Mediator of RNA polymerase II transcription subunit 27 (MED27), Drosophila melanogaster

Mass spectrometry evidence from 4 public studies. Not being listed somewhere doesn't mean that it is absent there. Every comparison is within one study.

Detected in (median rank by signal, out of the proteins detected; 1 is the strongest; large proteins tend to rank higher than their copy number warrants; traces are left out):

• S2R+ cells; rank 2500 of 4200 (1 study)
• prepupa; rank 4700 of 6900 (1 study)

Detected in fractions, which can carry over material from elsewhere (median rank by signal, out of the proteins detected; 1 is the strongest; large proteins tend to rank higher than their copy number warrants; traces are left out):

• embryo, nuclear matrix; rank 280 of 1300 (1 study)
• embryo, nucleus; rank 580 of 3600 (1 study)